heat shock 70kDa protein 6 (HSP70B) (HSPA6), Equus caballus

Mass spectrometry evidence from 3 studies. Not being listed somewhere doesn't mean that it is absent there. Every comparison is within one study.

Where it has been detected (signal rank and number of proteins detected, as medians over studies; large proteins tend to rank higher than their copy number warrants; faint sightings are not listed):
• left ventricle — #740 of 3600 (2 studies, 86 to 1400)
• left atrium — #680 of 3100 (3 studies, 86 to 1800)
• right atrium — #810 of 3900 (2 studies, 150 to 1500)
• right ventricle — #1900 of 4600 (1 study)